## DGGA 16:0_22:6

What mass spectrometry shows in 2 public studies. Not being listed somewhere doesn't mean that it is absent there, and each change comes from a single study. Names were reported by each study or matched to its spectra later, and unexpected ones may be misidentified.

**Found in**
liver (Mus musculus)  1 study
liver tumor (Mus musculus)  1 study

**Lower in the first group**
liver of pregnant mice at gestational day 17 | LPS (24 h) vs vehicle | 1.9x (n=7)